# ADRM1 – Adhesion regulating molecule 1 in Sus scrofa [A0A287BCD1]

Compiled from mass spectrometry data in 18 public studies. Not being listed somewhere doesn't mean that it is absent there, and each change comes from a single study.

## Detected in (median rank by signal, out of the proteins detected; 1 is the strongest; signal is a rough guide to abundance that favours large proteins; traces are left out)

  endometrium: rank 730 of 5100 (1 study)
  duodenum: rank 730 of 3500 (1 study)
  oocytes: rank 690 of 1700 (1 study)
  IPEC-J2 cells: rank 890 of 2000 (1 study)
  distal colon: rank 1100 of 3200 (1 study)
  longissimus dorsi muscle: rank 1500 of 5100 (1 study)
  lung: rank 1700 of 6100 (1 study)
  IPEC-J2 cells (Sus scrofa with Salmonella enterica): rank 1100 of 2100 (1 study)
  cecum: rank 1400 of 3500 (1 study)
  artery: rank 1200 of 2100 (1 study)
  skeletal muscle: rank 1500 of 3000 (1 study)
  pancreatic ductal organoids: rank 2600 of 8300 (1 study)
  airway leukocytes: rank 1500 of 2400 (1 study)
  heart left ventricle: rank 1900 of 3500 (1 study)
  anterior pituitary cells: rank 2500 of 6400 (1 study)
  pituitary gland: rank 2600 of 6400 (1 study)
  lung: rank 2200 of 4600 (1 study)
  liver: rank 2500 of 5600 (1 study)
  pancreas: rank 2700 of 6500 (2 studies, 1100 to 4300)
  proximal colon: rank 2000 of 3500 (1 study)
  stomach pylorus: rank 1900 of 3000 (1 study)
  caudate nucleus: rank 3300 of 5100 (1 study)